Title: Histone deacetylase complex subunit SAP130 (Sap130), Mus musculus

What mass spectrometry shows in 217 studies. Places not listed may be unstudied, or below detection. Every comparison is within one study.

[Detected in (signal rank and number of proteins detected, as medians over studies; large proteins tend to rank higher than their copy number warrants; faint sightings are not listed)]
• forebrain excitatory neurons	no. 1600 of 4700 (1 study)
• CGR8 cells	no. 1800 of 6000 (1 study)
• KP-1 cells	no. 1500 of 3600 (1 study)
• Neuro-2a cells	no. 2400 of 7200 (2 studies, 1200 to 3500)
• somites	no. 2400 of 7500 (1 study)
• anterior presomitic mesoderm	no. 2500 of 7500 (1 study)
• T cells	no. 2400 of 6800 (2 studies, 1900 to 2900)
• CD4+ T cells	no. 2500 of 7100 (7 studies, 2100 to 3300)
• astrocytes	no. 2300 of 6100 (1 study)
• spleen B cells	no. 2300 of 5900 (2 studies, 2100 to 2500)
• naive CD4+ T cells	no. 2000 of 4200 (2 studies, 1300 to 2700)
• Th17 cells	no. 2400 of 6000 (1 study)
• hepatoma cells	no. 2800 of 8600 (1 study)
• mammary xenograft tumor (Homo sapiens with Mus musculus)	no. 2800 of 8100 (1 study)
• posterior presomitic mesoderm	no. 2700 of 7400 (1 study)
• pancreatic epithelial cells	no. 2300 of 5400 (1 study)
• retinal progenitor cells	no. 2200 of 4700 (1 study)
• intestinal crypts	no. 2100 of 4100 (1 study)
• KPK cells	no. 2000 of 3700 (1 study)
• B16-F10 cells	no. 2800 of 7400 (1 study)
• embryo	no. 2500 of 5700 (1 study)
• embryonic stem cells	no. 2500 of 5400 (18 studies, middle half 2200 to 3100)
• head	no. 2600 of 5800 (1 study)
• activated CD4+ T cells	no. 2300 of 4600 (2 studies, 1900 to 2800)
• marginal zone B cells	no. 2400 of 4900 (1 study)
• splenic marginal zone B cells	no. 2400 of 4900 (1 study)
• activated B cells	no. 3100 of 7800 (2 studies, 2900 to 3200)
• gastruloids	no. 2500 of 5000 (1 study)
• subcutaneous adipose tissue	no. 3200 of 8700 (1 study)
• blastocyst	no. 2600 of 5200 (2 studies, 2100 to 3000)
• BMA3.1A7 cells	no. 2700 of 5500 (1 study)
• inhibitory forebrain neurons	no. 2200 of 3800 (1 study)
• ovary	no. 3200 of 7900 (1 study)
• lung tumor	no. 2400 of 4400 (1 study)
• activated splenocytes	no. 2600 of 5000 (1 study)
• glomeruli	no. 3600 of 9700 (1 study)
• retina	no. 2900 of 6100 (5 studies, 2000 to 4200)
• NIH-3T3 cells	no. 2900 of 6200 (2 studies, 1900 to 4000)
• embryonic cerebral cortex	no. 2900 of 6200 (2 studies, 2600 to 3200)
• visceral adipose tissue	no. 3500 of 8700 (1 study)
• pancreatic cancer cells	no. 3100 of 7100 (1 study)
• AML cells	no. 2800 of 5600 (1 study)
• bone marrow pro/pre-B cells	no. 2400 of 4200 (1 study)
• B cells	no. 3100 of 6800 (2 studies, 2600 to 3600)
• spermatogonia	no. 2900 of 5900 (2 studies, 2700 to 3100)
• naive CD8+ T cells	no. 2600 of 4700 (2 studies, 2300 to 2900)
• J774A.1 cells	no. 3000 of 5900 (1 study)
• Pfa1 cells	no. 2500 of 4100 (1 study)
• blood progenitor cells	no. 3500 of 8300 (1 study)
• thymus	no. 3500 of 7900 (2 studies, 2900 to 4000)
• neocortex	no. 2800 of 5100 (1 study)
• pluripotent stem cells	no. 3300 of 7000 (1 study)
• brown adipose tissue	no. 3500 of 7900 (1 study)
• mIMCD-3 cells	no. 2800 of 5100 (2 studies, 2600 to 3000)
• Hepa 1-6 cells	no. 3500 of 7800 (1 study)
• neuroblastoma tumor	no. 3700 of 8200 (2 studies, 2600 to 4700)
• bone marrow monocytes	no. 2600 of 4100 (1 study)
• bone marrow neutrophils	no. 2500 of 3700 (2 studies, 2400 to 2600)
• Th2 cells	no. 3500 of 7200 (2 studies)
• LLC cells	no. 3000 of 5500 (1 study)
• RAW264.7 cells	no. 3300 of 6200 (1 study)
• immortalized bone marrow-derived macrophages	no. 3200 of 5700 (2 studies, 3100 to 3200)
• leukemia stem cells	no. 3300 of 6100 (2 studies, 2500 to 4100)
• spermatocytes	no. 3500 of 7000 (1 study)
• CD8+ T cells	no. 3500 of 6700 (9 studies, middle half 2900 to 3900)
• MutuDC cells	no. 3400 of 6400 (1 study)
• neural stem cells	no. 2700 of 4000 (3 studies, 2200 to 3000)
• lymph node T cells	no. 3600 of 7000 (1 study)
• peritoneal exudate cells	no. 3000 of 4700 (1 study)
• lineage-negative bone marrow cells	no. 2800 of 4000 (1 study)
• glomerular endothelial cells	no. 2800 of 4000 (1 study)
• E0771 cells	no. 3400 of 6000 (1 study)
• glomerulus	no. 3500 of 6300 (3 studies, 3500 to 3700)
• cytotoxic T cells	no. 3600 of 6600 (5 studies, 3400 to 4600)
• microglia	no. 3700 of 7000 (5 studies, 1400 to 4400)
• primary myoblasts	no. 2900 of 4100 (1 study)
• Ba/F3 cells	no. 3300 of 5300 (2 studies, 3000 to 3600)
• primary neurons	no. 4300 of 9200 (1 study)
• spleen	no. 4000 of 7800 (8 studies, middle half 3500 to 4500)
• MIN6 cells	no. 4100 of 8300 (1 study)
• podocytes	no. 3900 of 7400 (1 study)
• pancreatic cancer organoids	no. 3300 of 5100 (1 study)
• IMG microglial cells	no. 4200 of 8100 (1 study)
• natural killer cells	no. 3200 of 4600 (1 study)
• colon epithelial cells	no. 4000 of 7300 (2 studies, 3200 to 4700)
• cortical neurons	no. 3800 of 6500 (4 studies, 2800 to 5000)
• muscle stem cells	no. 3600 of 5900 (2 studies, 3000 to 4200)
• intestine	no. 4200 of 7800 (2 studies, 3400 to 4900)
• cerebellum	no. 3800 of 6500 (2 studies, 3000 to 4700)
• ML-1 cells	no. 3900 of 7000 (1 study)
• mast cells	no. 3900 of 6600 (1 study)
• heart	no. 3400 of 4900 (1 study)
• spinal cord macrophages	no. 4400 of 8400 (1 study)
• neural progenitor cells	no. 3900 of 6300 (1 study)
• lung adenocarcinoma cells	no. 3600 of 5500 (1 study)
• lung fibroblasts	no. 4100 of 7100 (1 study)
• striatum	no. 3500 of 5100 (1 study)
• kidney	no. 4500 of 8200 (3 studies, 3200 to 5200)
• intestinal epithelial cells	no. 4200 of 7300 (1 study)
• pelvis	no. 3900 of 6100 (1 study)
• kidney glomerulus	no. 4700 of 8800 (1 study)
• LM3 cells	no. 3800 of 5800 (1 study)
• bone marrow inflammatory monocytes	no. 4100 of 6700 (1 study)
• embryonic fibroblasts	no. 4200 of 6900 (9 studies, middle half 3800 to 5100)
• BV-2 cells	no. 4000 of 6200 (3 studies, 3000 to 5400)
• ileum	no. 4000 of 6100 (1 study)
• pancreatic islets	no. 4700 of 8500 (2 studies, 4600 to 4800)
• cardiac outflow tract	no. 4000 of 6200 (1 study)
• round spermatids	no. 4300 of 7000 (1 study)
• proximal colon	no. 4000 of 5900 (1 study)
• distal colon	no. 4000 of 6000 (1 study)
• liver sinusoidal endothelial cells	no. 4200 of 6500 (1 study)
• femur	no. 4100 of 6200 (1 study)
• splenic red pulp macrophages	no. 4100 of 6400 (1 study)
• testis	no. 4900 of 8900 (2 studies, 4100 to 5700)
• liver	no. 4400 of 7200 (8 studies, middle half 3200 to 5200)
• embryo head	no. 4500 of 7400 (1 study)
• MH22a cells	no. 4100 of 6300 (1 study)
• hematopoietic progenitor cells	no. 4300 of 6600 (1 study)
• lung	no. 4900 of 8400 (5 studies, 4100 to 5300)
• bone marrow-derived macrophages	no. 4200 of 6100 (3 studies, 3200 to 5000)
• kidney tubules	no. 4400 of 6600 (1 study)
• large intestine	no. 4700 of 7300 (1 study)
• forearm bone	no. 4400 of 6400 (1 study)
• peritoneal macrophages	no. 4500 of 6800 (1 study)
• colon	no. 5400 of 9400 (2 studies, 5300 to 5400)
• gonadal adipose tissue	no. 4400 of 6400 (1 study)
• brain	no. 5500 of 9700 (2 studies, 4500 to 6400)
• C2C12 cells	no. 4900 of 7200 (1 study)
• thoracic aorta	no. 5100 of 7900 (1 study)

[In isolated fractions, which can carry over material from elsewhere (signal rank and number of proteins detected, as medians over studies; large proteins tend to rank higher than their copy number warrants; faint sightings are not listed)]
• embryonic stem cells, nuclear extract	no. 510 of 3800 (1 study)
• embryonic stem cells, nucleus	no. 870 of 6700 (1 study)
• embryonic fibroblasts, chromatin gradient fraction 2	no. 520 of 1900 (1 study)
• C2C12 cells, nucleus	no. 900 of 5800 (1 study)
• brain, pericentric heterochromatin	no. 640 of 2800 (1 study)
• pluripotent stem cells, chromatin	no. 1100 of 5600 (1 study)
• embryonic stem cells, chromatin	no. 880 of 3500 (5 studies, 760 to 1200)
• early differentiated embryonic stem cells, chromatin	no. 1000 of 4200 (1 study)
• epiblast stem cells, chromatin	no. 1100 of 4000 (1 study)

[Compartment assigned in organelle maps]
• nuclear chromatin	E14TG2a cells
• chromatin	E14TG2a cells

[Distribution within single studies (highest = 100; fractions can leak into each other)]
• blastocyst 100, morula 46
• microglia 100, cultured microglia 13, BV-2 cells 10
• fractions of neural stem cells: nucleus 100, whole 44, cytosol 36

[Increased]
• CYLD-deficient vs wild-type, day 4 of reprogramming — mouse embryonic fibroblasts and early iPSC colonies during reprogramming with Yamanaka factors — 1.9x (n=3)
• Clpp knockout vs control, both with non-targeting siRNA — immortalized mouse embryonic fibroblasts — quantified only in CLPP KO (n=3)
• old (24 months) vs young (3 months) — whole lung of C57BL/6 mice — quantified only in old (n=4)

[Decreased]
• activated vs naive — primary B cells from mouse lymph nodes — 1.6x (n=3)
• LPS and IL-4 (24 h) vs naive — CD19+ B cells sorted from lymph nodes of adult C57BL/6 mice — 1.6x (n=3)
• anti-IgM (40 h) vs naive — B cells purified from lymph nodes of adult C57BL/6 mice — 2.3x (n=3)
• anti-IgM + anti-CD40 (40 h) vs naive — B cells purified from lymph nodes of adult C57BL/6 mice — 2.4x (n=3)
• anti-IgM + anti-CD40 + IL-4 (40 h) vs naive — B cells purified from lymph nodes of adult C57BL/6 mice — 1.8x (n=3)
• Compound 27 Elovl1 inhibitor (5 days) vs vehicle — cytoplasmic fraction of bone marrow cells from INR leukemic mice co-cultured with bone marrow endothelial cells — 1.6x (n=3)
• leukemia with heterozygous mutant IL7R vs control pro/pre-B cells — sorted CD45-intermediate B220-intermediate IgM-negative pro- and pre-B cell precursors from bone marrow of mice — 1.7x (n=3)
• 4 weeks vs 1 week of age — brain of C57BL/6J mice — 1.6x (n=9)
• CD3/CD28 activation for 48 h vs non-stimulated, empty vector — primary CD4+ T cells from mice transduced with an empty vector — 1.9x (n=4)
• CD3/CD28 stimulation for 48 h vs not stimulated, Foxk1 knockout — CD8+ T cells from wild-type mice — 1.8x (n=4)
• Lonp1 siRNA knockdown vs non-targeting siRNA, both in Clpp knockout cells — immortalized mouse embryonic fibroblasts — quantified only in CLPP KO (n=3)
• dTAG degrader (6 h) vs control — acid-extracted histone fraction of Hdac1/2-deleted mouse embryonic stem cells expressing HDAC1-FKBP12(F36V) — quantified only in control (n=4)
• LPS (24 h) vs untreated, in MARCKS knockout cells — immortalized mouse macrophages with CRISPR MARCKS knockout — 4x (n=3)
• differentiated enterocyte-like state (Wnt inhibition with IWP-2) vs crypt-like state (Wnt stimulation with CHIR99021) — mini-gut organoids grown from mouse Lgr5+ intestinal stem cells in Matrigel — 1.6x (n=3)
• differentiated (Wnt inhibition, IWP-2) vs crypt-like (Wnt stimulation, CHIR99021) — mini-gut organoids grown in Matrigel from mouse Lgr5+ intestinal stem cells — 1.6x (n=3)
• HDAC1 knockout vs wild type, under classical Th2 polarisation — in vitro polarised CD4+ T cells from spleen and lymph nodes of mice — 1.5x (n=4)
• HDAC1 knockout vs wild type, under pathogenic Th2 polarisation — in vitro polarised CD4+ T cells from spleen and lymph nodes of mice — 1.5x (n=3)

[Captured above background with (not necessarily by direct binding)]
• MECP2 BioID pull-down vs luciferase BioID control — BioID streptavidin pull-downs from cultured mouse cortical neurons — 2.9x (n=3)
• APEX2-CDK3 proximity labeling vs control AAV — biotin-phenol proximity-labeled streptavidin pull-downs from AAV-infected primary mouse cortical neurons — 9.5x (n=3)
• HDAC1-FLAG pull-down vs control pull-down — anti-FLAG pull-downs from mouse embryonic fibroblasts — quantified only in HDAC1-FLAG (n=4)
• TAF3 reader-BASU pull-down vs nuclear BASU alone — streptavidin pull-downs of nuclear lysates from mouse embryonic stem cells expressing BASU-tagged constructs — 2.1x (n=4)
• TET1 pull-down from wild-type cells vs Tet1 knockout cells — anti-TET1 ChIP-MS pull-downs from mouse embryonic stem cells grown in serum plus LIF — quantified only in wild type (n=3)
• full-length ZFP57-TurboID pull-down vs TurboID alone — streptavidin pull-downs of biotinylated proteins from nuclei of mouse embryonic stem cells — 2.2x (n=4)
• biotin-labelled p300 proximity pull-down vs no-biotin control — streptavidin pull-downs from mouse embryonic stem cells expressing a p300 proximity-labelling fusion — quantified only in Plus biotin (n=6)
• Flag-SUZ12-L pull-down vs untagged Suz12 knockout — anti-FLAG pull-downs from nuclear extracts of mouse embryonic stem cells — 4.9x (n=3)
• wild-type HDAC1-Flag pull-down vs no-rescue control pull-down — anti-FLAG pull-downs from Hdac1/2 double-knockout mouse embryonic stem cells — quantified only in HDAC1 WT (n=4)
• biotin-labelled p300 proximity pull-down vs no-biotin control — streptavidin pull-downs from mouse gastruloids expressing a p300 proximity-labelling fusion — quantified only in Plus biotin (n=3)
• GR ChIP vs IgG ChIP, high-fat diet — anti-GR chromatin pull-downs from liver of mice on a high-fat diet vs anti-IgG chromatin pull-downs from liver of mice on a high-fat diet — quantified only in HF GR (n=3)
• anti-PER2 immunoprecipitation vs IgG control, wild-type extract — immunoprecipitates from liver nuclear extracts of mice — quantified only in PER2 IP wild-type (n=2)
• anti-PER2 immunoprecipitation from wild-type vs Per1/2 knockout extract — immunoprecipitates from liver nuclear extracts of mice — 7.6x (n=2)
• BIN1 isoform 1-TurboID vs cytosolic TurboID proximity labeling — streptavidin pull-downs of TurboID-biotinylated proteins from mouse N2a neuroblastoma cells stably expressing TurboID, labelled with 50 µM biotin for 30 min — 2.6x (n=3)

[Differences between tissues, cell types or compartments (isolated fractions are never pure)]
• kidney vs brain — Mus musculus — 1.4x lower (n=2)
• liver vs brain — Mus musculus — 1.3x lower (n=2)
• nucleus vs whole cell input — mouse neural stem cells — 2.2x higher (n=4)
• nucleus vs cytosol — mouse neural stem cells — 2.8x higher (n=4)

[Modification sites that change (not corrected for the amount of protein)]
• S274 phosphorylation (Q8BIH0): dexamethasone vs untreated, both unstimulated — mouse 3T3-L1 adipocytes differentiated in culture — 1.6x higher (n=4)
• S274 phosphorylation (Q8BIH0): ruxolitinib and EPO vs EPO alone, wild-type JAK2 — mouse Ba/F3 pro-B cells expressing JAK2 — 1.5x higher (n=4)
• S416 phosphorylation (Q8BIH0): ruxolitinib and EPO vs EPO alone, wild-type JAK2 — mouse Ba/F3 pro-B cells expressing JAK2 — 2.7x lower (n=4)
• S439 phosphorylation (Q8BIH0): dexamethasone vs untreated, both insulin-stimulated — mouse 3T3-L1 adipocytes differentiated in culture — 1.6x higher (n=4)
• S439 phosphorylation (Q8BIH0): MEK inhibitor vs DMSO — mouse Ba/F3 pro-B cells expressing JAK2 V617F — quantified only in DMSO (n=4)
• S439 phosphorylation (Q8BIH0): HBSS starvation (1 h) vs fed DMEM, in ULK1-re-expressing cells — ULK1/ULK2 double knockout mouse embryonic fibroblasts — 1.9x higher (n=5)
• S683 phosphorylation (Q8BIH0): JAK2 V617F vs wild-type JAK2, both untreated — mouse Ba/F3 pro-B cells expressing JAK2 — quantified only in V617F untreated (n=4)
• S683 phosphorylation (Q8BIH0): EPO vs untreated, wild-type JAK2 — mouse Ba/F3 pro-B cells expressing JAK2 — quantified only in WT EPO (n=4)
• S683 phosphorylation (Q8BIH0): 4OHT induction of cRAF-ErT2 (2 h) vs non-induced, both with DMSO — Erk1-knockout, Erk2-null mouse embryonic stem cells expressing analogue-sensitive Erk2 Q103A and inducible cRAF-ErT2 — 1.5x lower (n=3)
• S683 phosphorylation (Q8BIH0): enalapril and metoprolol vs saline, in sham-operated mice — left ventricle tissue of adult mice — 2.3x higher (n=6)
• T415 phosphorylation (Q8BIH0): EPO vs untreated, wild-type JAK2 — mouse Ba/F3 pro-B cells expressing JAK2 — quantified only in WT untreated (n=4)